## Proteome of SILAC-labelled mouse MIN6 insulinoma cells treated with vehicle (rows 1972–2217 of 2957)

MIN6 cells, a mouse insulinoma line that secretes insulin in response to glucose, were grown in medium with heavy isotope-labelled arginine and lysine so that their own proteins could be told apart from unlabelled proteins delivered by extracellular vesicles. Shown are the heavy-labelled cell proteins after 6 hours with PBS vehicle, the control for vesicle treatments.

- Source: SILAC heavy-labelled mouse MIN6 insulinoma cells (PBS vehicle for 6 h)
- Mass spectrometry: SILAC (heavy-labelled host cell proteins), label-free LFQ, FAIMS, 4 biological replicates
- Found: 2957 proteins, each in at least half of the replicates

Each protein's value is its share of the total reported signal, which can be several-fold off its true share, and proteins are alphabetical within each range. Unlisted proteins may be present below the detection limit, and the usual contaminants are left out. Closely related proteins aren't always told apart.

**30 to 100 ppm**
- Aak1 (AP2-associated protein kinase 1) [Q3UHJ0]
- Abcb7 (Iron-sulfur clusters transporter ABCB7, mitochondrial) [Q61102]
- Acot8 (Acyl-coenzyme A thioesterase 8) [P58137]
- Actr1b (Beta-centractin) [Q8R5C5]
- Aftph (Aftiphilin) [Q80WT5]
- Agl (Glycogen debranching enzyme) [F8VPN4]
- Agps (Alkyldihydroxyacetonephosphate synthase, peroxisomal) [Q8C0I1]
- Alad (Delta-aminolevulinic acid dehydratase) [P10518]
- Ankfy1 (Rabankyrin-5) [Q810B6]
- Ankrd44 (Serine/threonine-protein phosphatase 6 regulatory ankyrin repeat subunit B) [B2RXR6]
- Aprt (Adenine phosphoribosyltransferase) [P08030]
- Arpc3 (Actin-related protein 2/3 complex subunit 3) [Q9JM76]
- Bckdk (Branched-chain alpha-ketoacid dehydrogenase kinase) [O55028]
- Cep170 (Centrosomal protein of 170 kDa) [Q6A065]
- Clpx (ATP-dependent clpX-like chaperone, mitochondrial) [Q9JHS4]
- Clu (Clusterin) [Q06890]
- Crmp1 (Dihydropyrimidinase-related protein 1) [P97427]
- Edem3 (ER degradation-enhancing alpha-mannosidase-like protein 3) [Q2HXL6]
- Eps15l1 (Epidermal growth factor receptor substrate 15-like 1) [Q60902]
- Exosc10 (Exosome complex component 10) [P56960]
- Fam234a (Protein FAM234A) [Q8C0Z1]
- Gabpa (GA-binding protein alpha chain) [Q00422]
- Get4 (Golgi to ER traffic protein 4 homolog) [Q9D1H7]
- Gga2 (ADP-ribosylation factor-binding protein GGA2) [Q6P5E6]
- Gna13 (Guanine nucleotide-binding protein subunit alpha-13) [P27601]
- Gopc (Golgi-associated PDZ and coiled-coil motif-containing protein) [Q8BH60]
- Hdac2 (Histone deacetylase 2) [P70288]
- Hmg20a (High mobility group protein 20A) [Q9DC33]
- Hmgcl (Hydroxymethylglutaryl-CoA lyase, mitochondrial) [P38060]
- Hsd17b10 (3-hydroxyacyl-CoA dehydrogenase type-2) [O08756]
- Kgd4 (Alpha-ketoglutarate dehydrogenase component 4) [Q9CQX8]
- Klhl22 (Kelch-like protein 22) [Q99JN2]
- Lnpk (Endoplasmic reticulum junction formation protein lunapark) [Q7TQ95]
- Lss (Lanosterol synthase) [Q8BLN5]
- Mad2l1 (Mitotic spindle assembly checkpoint protein MAD2A) [Q9Z1B5]
- Map1s (Microtubule-associated protein 1S) [Q8C052]
- Mapre2 (Microtubule-associated protein RP/EB family member 2) [Q8R001]
- Mpp1 (55 kDa erythrocyte membrane protein) [P70290]
- Mrpl13 (Large ribosomal subunit protein uL13m) [Q9D1P0]
- Mrps22 (Small ribosomal subunit protein mS22) [Q9CXW2]
- Mrps9 (Small ribosomal subunit protein uS9m) [Q9D7N3]
- Mtarc2 (Mitochondrial amidoxime reducing component 2) [Q922Q1]
- Ndufaf6 (NADH dehydrogenase (ubiquinone) complex I, assembly factor 6) [A2AIL4]
- Nelfb (Negative elongation factor B) [Q8C4Y3]
- Noc2l (Nucleolar complex protein 2 homolog) [Q9WV70]
- Nt5c3b (7-methylguanosine phosphate-specific 5'-nucleotidase) [Q3UFY7]
- Nup214 (Nuclear pore complex protein Nup214) [Q80U93]
- Pde4dip (Myomegalin) [Q80YT7]
- Pfdn6 (Prefoldin subunit 6) [Q03958]
- Pi4k2a (Phosphatidylinositol 4-kinase type 2-alpha) [Q2TBE6]
- Ppil1 (Peptidyl-prolyl cis-trans isomerase-like 1) [Q9D0W5]
- Ppp2r5e (Serine/threonine-protein phosphatase 2A 56 kDa regulatory subunit epsilon isoform) [Q61151]
- Prkar1b (cAMP-dependent protein kinase type I-beta regulatory subunit) [P12849]
- Psme3 (Proteasome activator complex subunit 3) [P61290]
- Pum2 (Pumilio homolog 2) [Q80U58]
- QNG1 (Queuosine 5'-phosphate N-glycosylase/hydrolase) [G3X8U3]
- Rab22a (Ras-related protein Rab-22A) [P35285]
- Relch (RAB11-binding protein RELCH) [Q148V7]
- Rnaseh2c (Ribonuclease H2 subunit C) [Q9CQ18]
- Rnf14 (E3 ubiquitin-protein ligase RNF14) [Q9JI90]
- Rras2 (Ras-related protein R-Ras2) [P62071]
- Rsl1d1 (Ribosomal L1 domain-containing protein 1) [Q8BVY0]
- Sec62 (Translocation protein SEC62) [Q8BU14]
- Setd3 (Actin-histidine N-methyltransferase) [Q91WC0]
- Smap1 (Stromal membrane-associated protein 1) [Q91VZ6]
- Smarcb1 (SWI/SNF-related matrix-associated actin-dependent regulator of chromatin subfamily B member 1) [Q9Z0H3]
- Snrpb2 (U2 small nuclear ribonucleoprotein B'') [Q9CQI7]
- Snx12 (Sorting nexin-12) [O70493]
- Son (Protein SON) [Q9QX47]
- Sord (Sorbitol dehydrogenase) [Q64442]
- Srsf11 (Serine and arginine-rich splicing factor 11) [Q3UIX4]
- Stard10 (START domain-containing protein 10) [Q9JMD3]
- Stoml2 (Stomatin-like protein 2, mitochondrial) [Q99JB2]
- Surf1 (Surfeit locus protein 1) [P09925]
- Tbc1d17 (TBC1 domain family member 17) [Q8BYH7]
- Them6 (Protein THEM6) [Q80ZW2]
- Timm13 (Mitochondrial import inner membrane translocase subunit Tim13) [P62075]
- Tmtc3 (Protein O-mannosyl-transferase TMTC3) [Q8BRH0]
- Tor2a (Torsin-2A) [Q8R1J9]
- Trim25 (E3 ubiquitin/ISG15 ligase TRIM25) [Q61510]
- Trip12 (E3 ubiquitin-protein ligase TRIP12) [G5E870]
- Uba3 (NEDD8-activating enzyme E1 catalytic subunit) [Q8C878]
- Ube2q1 (Ubiquitin-conjugating enzyme E2 Q1) [Q7TSS2]
- Ubl5 (Ubiquitin-like protein 5) [Q9EPV8]
- Uchl3/Uchl4 (Ubiquitin carboxyl-terminal hydrolase isozyme L3) [Q9JKB1]
- Vamp4 (Vesicle-associated membrane protein 4) [O70480]
- Vps41 (Vacuolar protein sorting-associated protein 41 homolog) [Q5KU39]
- Wapl (Wings apart-like protein homolog) [Q65Z40]
- Wdr45 (WD repeat domain phosphoinositide-interacting protein 4) [Q91VM3]
- Wdr77 (Methylosome protein WDR77) [Q99J09]
- Wnk1 (Serine/threonine-protein kinase WNK1) [P83741]
- Xylb (Xylulose kinase) [Q3TNA1]
- Zfr (Zinc finger RNA-binding protein) [O88532]

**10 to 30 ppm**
- Abr (Active breakpoint cluster region-related protein) [Q5SSL4]
- Acot11 (Acyl-coenzyme A thioesterase 11) [Q8VHQ9]
- Ago2 (Protein argonaute-2) [Q8CJG0]
- Ak1 (Adenylate kinase isoenzyme 1) [Q9R0Y5]
- Akr1c14 (3-alpha-hydroxysteroid dehydrogenase type 1) [Q91WT7]
- Aldh4a1 (Delta-1-pyrroline-5-carboxylate dehydrogenase, mitochondrial) [Q8CHT0]
- Aldh5a1 (Succinate-semialdehyde dehydrogenase, mitochondrial) [Q8BWF0]
- Amdhd2 (N-acetylglucosamine-6-phosphate deacetylase) [Q8JZV7]
- Amph (Amphiphysin) [Q7TQF7]
- Anln (Anillin) [Q8K298]
- Apip (Methylthioribulose-1-phosphate dehydratase) [Q9WVQ5]
- Asap1 (Arf-GAP with SH3 domain, ANK repeat and PH domain-containing protein 1) [Q9QWY8]
- Asns (Asparagine synthetase [glutamine-hydrolyzing]) [Q61024]
- Blnk (B-cell linker protein) [Q9QUN3]
- Calb1 (Calbindin) [P12658]
- Celf3 (CUGBP Elav-like family member 3) [Q8CIN6]
- Cert1 (Ceramide transfer protein) [Q9EQG9]
- Chaf1a (Chromatin assembly factor 1 subunit A) [Q9QWF0]
- Chp1 (Calcineurin B homologous protein 1) [P61022]
- Cip2a (Protein CIP2A) [Q8BWY9]
- Cit (Citron Rho-interacting kinase) [P49025]
- Cndp2 (Cytosolic non-specific dipeptidase) [Q9D1A2]
- Cntn1 (Contactin-1) [P12960]
- Cog7 (Conserved oligomeric Golgi complex subunit 7) [Q3UM29]
- Colgalt1 (Procollagen galactosyltransferase 1) [Q8K297]
- Copg2 (Coatomer subunit gamma-2) [Q9QXK3]
- Crocc (Rootletin) [Q8CJ40]
- Csnk1a1 (Casein kinase I isoform alpha) [Q8BK63]
- Cwc22 (Pre-mRNA-splicing factor CWC22 homolog) [Q8C5N3]
- Ddx47 (Probable ATP-dependent RNA helicase DDX47) [Q9CWX9]
- Dhfr (Dihydrofolate reductase) [P00375]
- Dhrs13 (Dehydrogenase/reductase SDR family member 13) [Q5SS80]
- Dis3l2 (DIS3-like exonuclease 2) [Q8CI75]
- Dnajc11 (DnaJ homolog subfamily C member 11) [Q5U458]
- Dnajc7 (DnaJ homolog subfamily C member 7) [Q9QYI3]
- Dop1b (Protein DOP1B) [Q3UHQ6]
- Dtymk (Thymidylate kinase) [P97930]
- Dusp3 (Dual specificity protein phosphatase 3) [Q9D7X3]
- Eci2 (Enoyl-CoA delta isomerase 2) [Q9WUR2]
- Eefsec (Selenocysteine-specific elongation factor) [Q9JHW4]
- Entpd5 (Ectonucleoside triphosphate diphosphohydrolase 5) [Q9WUZ9]
- Epb41 (Protein 4.1) [P48193]
- Ercc6l (DNA excision repair protein ERCC-6-like) [Q8BHK9]
- Exoc2 (Exocyst complex component 2) [Q9D4H1]
- Fam120c (Constitutive coactivator of PPAR-gamma-like protein 2) [Q8C3F2]
- Fam20a (Pseudokinase FAM20A) [Q8CID3]
- Fntb (Protein farnesyltransferase subunit beta) [Q8K2I1]
- Gch1 (GTP cyclohydrolase 1) [Q05915]
- Glyr1 (Cytokine-like nuclear factor N-PAC) [Q922P9]
- Gna11 (Guanine nucleotide-binding protein subunit alpha-11) [P21278]
- Gnaz (Guanine nucleotide-binding protein G(z) subunit alpha) [O70443]
- Hapln4 (Hyaluronan and proteoglycan link protein 4) [Q80WM4]
- Hbs1l (HBS1-like protein) [Q69ZS7]
- Hdhd5 (Haloacid dehalogenase-like hydrolase domain-containing 5) [Q91WM2]
- Hgs (Hepatocyte growth factor-regulated tyrosine kinase substrate) [Q99LI8]
- Hirip3 (HIRA-interacting protein 3) [Q8BLH7]
- Hp1bp3 (Heterochromatin protein 1-binding protein 3) [Q3TEA8]
- Hpf1 (Histone PARylation factor 1) [Q8CFE2]
- Hsd17b11 (Estradiol 17-beta-dehydrogenase 11) [Q9EQ06]
- Ids (Iduronate 2-sulfatase) [Q08890]
- Ift22 (Intraflagellar transport protein 22 homolog) [Q9DAI2]
- Iscu (Iron-sulfur cluster assembly enzyme ISCU) [Q9D7P6]
- Kat7 (Histone acetyltransferase KAT7) [Q5SVQ0]
- Kif23 (Kinesin-like protein KIF23) [E9Q5G3]
- Lactb2 (Endoribonuclease LACTB2) [Q99KR3]
- Lamtor5 (Ragulator complex protein LAMTOR5) [Q9D1L9]
- Lemd2 (LEM domain-containing protein 2) [Q6DVA0]
- Lmo7 (LIM domain only 7) [E9PYF4]
- Lsg1 (Large subunit GTPase 1 homolog) [Q3UM18]
- Lsm4 (U6 snRNA-associated Sm-like protein LSm4) [Q9QXA5]
- Mark2 (Serine/threonine-protein kinase MARK2) [Q05512]
- Mcee (Methylmalonyl-CoA epimerase, mitochondrial) [Q9D1I5]
- Mon2 (Protein MON2 homolog) [Q80TL7]
- Mroh1 (Maestro heat-like repeat-containing protein family member 1) [E0CZ22]
- Msra (Mitochondrial peptide methionine sulfoxide reductase) [Q9D6Y7]
- Mtfr1l (Mitochondrial fission regulator 1-like) [Q9CWE0]
- Naa50 (N-alpha-acetyltransferase 50) [Q6PGB6]
- Nadk2 (NAD kinase 2, mitochondrial) [Q8C5H8]
- Nbea (Neurobeachin) [Q9EPN1]
- Ncbp2 (Nuclear cap-binding protein subunit 2) [Q9CQ49]
- Ndufb8 (NADH dehydrogenase [ubiquinone] 1 beta subcomplex subunit 8, mitochondrial) [Q9D6J5]
- Nelfcd (Negative elongation factor D) [Q922L6]
- Nfu1 (NFU1 iron-sulfur cluster scaffold homolog, mitochondrial) [Q9QZ23]
- Nme3 (Nucleoside diphosphate kinase 3) [Q9WV85]
- Nop2 (28S rRNA (cytosine-C(5))-methyltransferase) [Q922K7]
- Osbpl8 (Oxysterol-binding protein-related protein 8) [B9EJ86]
- Pdxk (Pyridoxal kinase) [Q8K183]
- Pfdn1 (Prefoldin subunit 1) [Q9CWM4]
- Pfdn2 (Prefoldin subunit 2) [O70591]
- Pi4kb (Phosphatidylinositol 4-kinase beta) [Q8BKC8]
- Polr2b (DNA-directed RNA polymerase II subunit RPB2) [Q8CFI7]
- Polr2l (DNA-directed RNA polymerases I, II, and III subunit RPABC5) [P62876]
- Ppih (Peptidyl-prolyl cis-trans isomerase H) [Q9D868]
- Ppp2r5a (Serine/threonine-protein phosphatase 2A 56 kDa regulatory subunit alpha isoform) [Q6PD03]
- Ppp2r5d (Serine/threonine-protein phosphatase 2A 56 kDa regulatory subunit) [Q91V89]
- Prc1 (Protein regulator of cytokinesis 1) [Q99K43]
- Prex1 (Phosphatidylinositol 3,4,5-trisphosphate-dependent Rac exchanger 1 protein) [Q69ZK0]
- Prss53 (Serine protease 53) [Q571E5]
- Psmf1 (Proteasome inhibitor PI31 subunit) [Q8BHL8]
- Ptpn1 (Tyrosine-protein phosphatase non-receptor type 1) [P35821]
- Q91V76 (Ester hydrolase C11orf54 homolog)
- Rab9b (Ras-related protein Rab-9B) [Q8BHH2]
- Rasgrf2 (Ras-specific guanine nucleotide-releasing factor 2) [P70392]
- Rbm4b/Rbm4 (RNA-binding protein 4B) [Q8VE92]
- Rfc2 (Replication factor C subunit 2) [Q9WUK4]
- Rfc3 (Replication factor C subunit 3) [Q8R323]
- Rfc5 (Replication factor C subunit 5) [Q9D0F6]
- Rnase4 (Ribonuclease 4) [Q9JJH1]
- Rnf20 (E3 ubiquitin-protein ligase BRE1A) [Q5DTM8]
- Scrib (Protein scribble homolog) [Q80U72]
- Sec24b (SEC24 homolog B, COPII coat complex component) [Q80ZX0]
- Skic3 (Superkiller complex protein 3) [F8VPK0]
- Slfn9 (Schlafen family member 9) [B1ARD6]
- Smarcc1 (SWI/SNF complex subunit SMARCC1) [P97496]
- Smyd5 (Protein-lysine N-trimethyltransferase SMYD5) [Q3TYX3]
- Spryd7 (SPRY domain-containing protein 7) [Q3TFQ1]
- Sra1 (Steroid receptor RNA activator 1) [Q80VJ2]
- Srrm1 (Serine/arginine repetitive matrix protein 1) [Q52KI8]
- Stim2 (Stromal interaction molecule 2) [P83093]
- Stk3 (Serine/threonine-protein kinase 3) [Q9JI10]
- Strn4 (Striatin-4) [P58404]
- Stx8 (Syntaxin-8) [O88983]
- Syne1 (Nesprin-1) [Q6ZWR6]
- Syne2 (Nesprin-2) [Q6ZWQ0]
- Tbc1d9b (TBC1 domain family member 9B) [Q5SVR0]
- Tbcd (Tubulin-specific chaperone D) [Q8BYA0]
- Tbk1 (Serine/threonine-protein kinase TBK1) [Q9WUN2]
- Tcof1 (Treacle protein) [O08784]
- Thoc1 (THO complex subunit 1) [Q8R3N6]
- Tmem11 (Transmembrane protein 11, mitochondrial) [Q8BK08]
- Tmt1a (Methyltransferase like 7A1) [Q8C6B0]
- Top2b (DNA topoisomerase 2-beta) [Q64511]
- Trappc11 (Trafficking protein particle complex subunit 11) [B2RXC1]
- Trappc3 (Trafficking protein particle complex subunit 3) [O55013]
- Trim3 (Tripartite motif-containing protein 3) [Q9R1R2]
- Trip4 (Activating signal cointegrator 1) [Q9QXN3]
- Trmt112 (Multifunctional methyltransferase subunit TRM112-like protein) [Q9DCG9]
- Trrap (Transformation/transcription domain-associated protein) [Q80YV3]
- Txnrd2 (Thioredoxin reductase 2, mitochondrial) [Q9JLT4]
- Ube2i (SUMO-conjugating enzyme UBC9) [P63280]
- Ube4a (Ubiquitin conjugation factor E4 A) [E9Q735]
- Usp10 (Ubiquitin carboxyl-terminal hydrolase 10) [P52479]
- Usp39 (Ubiquitin carboxyl-terminal hydrolase 39) [Q3TIX9]
- Vps36 (Vacuolar protein-sorting-associated protein 36) [Q91XD6]
- Vps52 (Vacuolar protein sorting-associated protein 52 homolog) [Q8C754]
- Washc5 (WASH complex subunit 5) [Q8C2E7]
- Wbp2 (WW domain-binding protein 2) [P97765]
- Wdhd1 (WD repeat and HMG-box DNA-binding protein 1) [P59328]
- Wdr26 (WD repeat-containing protein 26) [Q8C6G8]
- Xpot (Exportin-T) [Q9CRT8]
- Yipf4 (Protein YIPF4) [Q8C407]
- Ylpm1 (YLP motif-containing protein 1) [Q9R0I7]
- Ythdf1 (YTH domain-containing family protein 1) [P59326]